Olfm3 Noelin-3 in Rattus norvegicus

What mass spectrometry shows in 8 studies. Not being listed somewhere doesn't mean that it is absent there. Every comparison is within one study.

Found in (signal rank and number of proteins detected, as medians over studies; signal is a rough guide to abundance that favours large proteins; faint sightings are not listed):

• neurointermediate lobe of pituitary  #2000 of 7400 (2 studies, 1600 to 2500)
• frontal cortex  #2200 of 6700 (1 study)
• spinal cord  #3200 of 5700 (2 studies, 1800 to 4500)
• medial prefrontal cortex  #3100 of 4500 (1 study)
• hippocampus  #4300 of 8500 (2 studies, 3900 to 4800)

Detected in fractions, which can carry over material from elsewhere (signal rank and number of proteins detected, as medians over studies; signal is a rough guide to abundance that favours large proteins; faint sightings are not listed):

• frontal cortex, synaptosomes  #1500 of 6700 (1 study)